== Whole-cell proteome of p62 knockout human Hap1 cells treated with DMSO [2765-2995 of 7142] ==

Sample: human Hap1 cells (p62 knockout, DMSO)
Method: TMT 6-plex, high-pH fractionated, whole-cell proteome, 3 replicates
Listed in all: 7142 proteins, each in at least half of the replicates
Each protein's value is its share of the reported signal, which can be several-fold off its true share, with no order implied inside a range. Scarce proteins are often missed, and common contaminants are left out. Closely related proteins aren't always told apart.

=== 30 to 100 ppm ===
AAMDC
ABHD17B
ACAA1
ADD2
AKT2
ALG1
ANK3
ANKRD17
ANP32E
APIP
APPL1
ARF5
ARL1
ARL3
ARL8A
ARMC1
ASPSCR1
ATOX1
ATP13A3
ATP5MK
ATP6V0A2
ATP6V0D1
AVEN
BAG5
BIRC5
C8orf33
CALCOCO2
CAMLG
CAMSAP1
CBFB
CBX8
CC2D1A
CCDC43
CCNB2
CCS
CDC45
CDCA3
CDK9
CGAS
CHMP3
CKMT1A
CNOT2
CNOT3
COA6
COG1
COPS7A
CRTAP
CTH
CWC15
CZIB
DBI
DBT
DCUN1D1
DDX31
DHCR7
DHTKD1
DHX38
DICER1
DLGAP4
DNAJC17
DTD1
DTL
DUSP9
ECH1
EDC3
EIF4ENIF1
EPHA4
ERVK-24/ERVK-8/ERVK-6/…
ETFDH
EXOC2
FAHD1
FBXO3
FERMT1
FLYWCH2
GLB1L2
GLE1
GLRX5
GMPR2
GNAI3
GNG5
GOLGA7
GOSR2
GPAA1
GPALPP1
GRK2
GTF2H1
HAUS4
HEBP2
HERC1
HIP1R
HMG20A
ICMT
IFT81
INTS2
INTS3
ITPA
JMJD6
KCTD15
KEAP1
KHDC4
KIF3A
KLHDC4
LANCL2
LMF2
LRRC8D
LSR
MAPKAPK3
MAPT
MED1
MED12
MED24
METTL14
METTL16
MGAT2
MICU1
MIS12
MIX23
MPP1
MRGBP
MRPL39
MRPS6
MSI2
MTA3
MTMR1
NAA35
NAPG
NDRG3
NDUFA13
NDUFA9
NDUFB9
NEDD4L
NIPSNAP1
NOP10
NSMCE2
NT5C2
NUP37
OBSL1
OTUD4
P3H3
PACSIN3
PDCD2L
PDPK1/PDPK2P
PGLS
PGM3
PGRMC2
PHF14
PIAS1
PIGT
PIK3C3
PKP4
PLGRKT
PLPBP
PNISR
POLA2
POLR3A
POLRMT
POU2F1
PPHLN1
PPP3CA
PREPL
PRKCI
PSMD9
PTGFRN
PTPA
QTRT1
RAB27A
RAB3A
RAB9A
RABGGTA
RAP1A
RBM19
RBM42
RHOT1
RIDA
RMND1
RPL37
RPRD1B
RSBN1L
RSRC2
RUFY1
SALL1
SCAP
SEC24B
SEC24D
SEC61B
SH3BGRL3
SLAIN2
SLC19A1
SLC25A4
SLC29A1
SLC4A2
SLX9
SMAD5
SNAP29
SNRNP27
SNX3
SRSF10
SSR3
STBD1
STK24
STOM
STRN4
SYF2
TARS2
TDRKH
TELO2
THOC6
TIAL1
TIMM17B
TIMM8A
TMCO1
TMEM161A
TRAPPC3
TRMT112
TXNRD2
UBE2E3
UBXN1
UCK2
UTP4
VAMP7
VPS16
VPS35L
WDFY1
WDR76
WIPF3
YAP1
YEATS4
YJU2
ZCCHC9
ZNF24
ZNF770